**Phosphatidylcholine and sphingomyelin species in pools of 50 sorted mouse C2C12 myoblasts**

Mouse C2C12 myoblasts grown in high-glucose DMEM with fetal calf serum and given vehicle in BSA medium overnight were trypsinised and sorted by flow cytometry, 50 cells per well, directly into methanol with internal standards. Phosphatidylcholines (PC) and sphingomyelins (SM) were then measured by chip-based nanoelectrospray shotgun lipidomics using a phosphocholine precursor ion scan, which reports total chain carbons and double bonds.

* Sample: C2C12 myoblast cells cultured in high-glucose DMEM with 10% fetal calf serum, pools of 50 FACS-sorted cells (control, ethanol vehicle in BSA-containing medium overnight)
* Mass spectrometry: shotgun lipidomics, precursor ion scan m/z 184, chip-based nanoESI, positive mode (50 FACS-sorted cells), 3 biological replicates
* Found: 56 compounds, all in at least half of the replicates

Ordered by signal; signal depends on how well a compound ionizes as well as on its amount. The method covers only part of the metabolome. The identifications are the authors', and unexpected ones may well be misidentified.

* PC 34:1
* PC 32:1
* PC 36:2
* PC 34:2
* PC 32:0
* PC 33:1
* PC 36:1
* SM 34:1;O2
* PC 32:2
* PC 30:0
* PC 36:3
* PC O-36:2
* PC 38:4
* PC 36:4
* PC 33:0
* PC 38:5
* PC 38:3
* PC O-36:1
* SM 42:2;2O
* PC 34:3
* PC O-38:5
* PC 38:6
* PC O-36:3
* PC O-38:3
* PC 40:6
* PC 38:2
* PC O-38:4
* PC 30:1
* PC 36:5
* PC O-40:3
* PC 40:7
* PC O-36:4
* PC O-38:2
* PC O-38:6
* PC 40:5
* PC O-38:1
* SM 34:2;O2
* PC 40:8
* PC O-40:6
* PC O-40:8
* SM 42:1;2O
* PC O-40:2
* PC O-36:0
* PC O-36:5
* PC O-40:7
* PC 38:7
* PC O-40:5
* PC 40:2
* PC 36:0
* PC 28:0
* PC O-40:4
* PC 40:3
* PC 40:4
* PC 34:4
* SM 32:1;O2
* SM 34:0;O2

PC 34:1, PC 32:1 and PC 36:2 lead, closely matching the pattern seen in bulk extracts of these cells, with SM 34:1;O2 the main sphingomyelin. With only 50 cells per sample, minor species sit close to background, and cells were sorted from a buffer containing fetal calf serum, so low-level carry-over of serum lipids cannot be excluded.